At4g14360 (Probable methyltransferase PMT3) in Arabidopsis thaliana

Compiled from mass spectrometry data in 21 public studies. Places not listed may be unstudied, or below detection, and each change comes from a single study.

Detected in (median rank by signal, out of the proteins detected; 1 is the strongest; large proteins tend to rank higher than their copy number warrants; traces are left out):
mature pollen; rank 1100 of 3700 (1 study)
seedling; rank 1600 of 5200 (8 studies, middle half 1400 to 2500)
leaf epidermis; rank 1900 of 3700 (1 study)
shoot; rank 2400 of 4100 (2 studies, 2000 to 2800)
seed; rank 3500 of 7800 (1 study)
root; rank 3600 of 6200 (4 studies, 2000 to 5300)
whole plant; rank 3900 of 7100 (2 studies, 2600 to 5300)

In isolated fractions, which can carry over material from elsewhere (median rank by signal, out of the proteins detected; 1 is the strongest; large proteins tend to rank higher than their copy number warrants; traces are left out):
pollen, mitochondria; rank 160 of 880 (1 study)
inflorescence, nuclei-enriched extract; rank 300 of 3200 (1 study)
seed, monosomes; rank 640 of 6300 (1 study)
root, plasma membrane; rank 860 of 4800 (1 study)
seed, polysomes; rank 1400 of 5300 (1 study)

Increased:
Arabidopsis thaliana suspension cell cultures | phosphite vs phosphate-starved | 1.9× (n=4)

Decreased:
Arabidopsis thaliana suspension cell cultures | phosphate vs phosphite | 1.6× (n=4)
seeds of Arabidopsis thaliana accession Col-0 | imbibed (48 h) vs after-ripened seeds, monosomal fraction | 3.1× (n=3)
seeds of Arabidopsis thaliana accession Cvi-0 | imbibed (48 h) vs after-ripened seeds, monosomal fraction | 5.6× (n=3)
seeds of Arabidopsis thaliana accession Cvi-0 vs seeds of Arabidopsis thaliana accession Col-0 | Cvi-0 vs Col-0, imbibed seeds, polysomal fraction | 3× (n=3)
whole seedlings of Arabidopsis thaliana Col-0 grown 3 days in the dark | 72 h white light vs 0 h (etiolated) | 2× (n=3)
whole seedlings of Arabidopsis thaliana Col-0 grown 3 days in the dark | 96 h white light vs 0 h (etiolated) | 2.2× (n=3)